## Caenorhabditis elegans Up-regulated in Daf-2 domain-containing protein (pud-1.2)

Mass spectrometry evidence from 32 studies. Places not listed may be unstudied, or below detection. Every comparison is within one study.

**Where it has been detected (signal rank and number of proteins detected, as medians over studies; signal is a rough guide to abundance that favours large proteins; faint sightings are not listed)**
dauer larva  #34 of 3100 (1 study)
larva  #79 of 3300 (1 study)
gonad  #110 of 2500 (1 study)
whole body  #130 of 3300 (8 studies, middle half 110 to 290)
L4 larva  #100 of 1700 (1 study)
whole animal  #230 of 4300 (5 studies, 83 to 2400)
whole organism  #290 of 4100 (6 studies, 54 to 1100)
young adult  #410 of 3000 (4 studies, 140 to 1300)
intestine  #350 of 2100 (1 study)
adult worm  #360 of 1900 (1 study)
whole worm  #390 of 1400 (1 study)
germline  #390 of 720 (1 study)

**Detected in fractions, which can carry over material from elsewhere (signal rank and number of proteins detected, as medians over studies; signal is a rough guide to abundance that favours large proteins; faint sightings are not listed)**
whole animal, insoluble fraction  #150 of 3900 (1 study)
whole animal, polysomes  #210 of 2900 (1 study)
whole-animal lysate, soluble fraction  #620 of 4000 (1 study)
whole-animal lysate, insoluble fraction  #520 of 2700 (1 study)

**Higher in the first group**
adult day 5 vs adult day 1 — single whole adult Caenorhabditis elegans worms — 6.6-fold (n=11)
urolithin A vs untreated — whole wild-type Caenorhabditis elegans nematodes — 1.8-fold (n=3)
daf-2(e1370) vs wild type, both at day 15 of adulthood — whole adult C. elegans worms — 4.7-fold (n=4)
Pseudomonas aeruginosa PA14 infection vs E. coli OP50 in wild-type worms — whole adult Caenorhabditis elegans wild-type N2 worms — 3.8-fold (n=5)
Pseudomonas aeruginosa PA14 infection vs E. coli OP50 in npr-8 mutant worms — whole adult Caenorhabditis elegans npr-8 mutant worms — 3.1-fold (n=5)
cisplatin (300 ug/ml, 6 h) vs untreated — 1-day-old adult Caenorhabditis elegans wild-type worms — 2-fold (n=4)
cisplatin (300 ug/ml, 6 h) vs untreated, in sek-1 mutants — 1-day-old adult Caenorhabditis elegans sek-1 mutant worms — 1.6-fold (n=4)

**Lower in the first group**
adult day 10 vs adult day 5 — single whole adult Caenorhabditis elegans worms — 4.1-fold (n=10)
mobility class C vs mobility class A — single whole aged Caenorhabditis elegans worms — 1.7-fold (n=10)
lin-52(n771) mutant vs wild type, both mock-treated — whole L1 larvae of Caenorhabditis elegans — 2.1-fold (n=5)
UV-B (60 mJ/cm2, 6 h) vs mock treatment — whole L1 larvae of Caenorhabditis elegans (wild type N2) — 6.6-fold (n=5)
UV-B (60 mJ/cm2, 6 h) vs mock treatment — whole L1 larvae of Caenorhabditis elegans lin-52(n771) mutants — 4.8-fold (n=5)
tent-5(tm3504) mutant vs wild type — whole L4 larvae of Caenorhabditis elegans — 2-fold (n=8)
L3 larvae (exiting dauer) vs dauer larvae — whole daf-2(e1370) mutant Caenorhabditis elegans larvae — 1.7-fold (n=3)
day 6 vs day 0, wild type — insoluble protein aggregates from Caenorhabditis elegans — 13-fold (n=3)
ufd-3 mutant vs wild type — whole Caenorhabditis elegans worms — 1.8-fold (n=3)
day 15 vs day 1 of adulthood, wild type — whole adult C. elegans worms — 9.4-fold (n=4)
adult day 12 vs adult day 2, both control RNAi — whole adult Caenorhabditis elegans worms fed E. coli HT115 — 4.1-fold (n=5)
200 µg/mL silica nanoparticles vs water mock control — whole 4-day-old adult Caenorhabditis elegans EG1285 unc-47p::GFP GABAergic reporter worms — 5.2-fold (n=6)

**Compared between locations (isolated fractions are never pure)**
gonad vs intestine, single-worm tissue — Caenorhabditis elegans — 3.9-fold higher (n=6)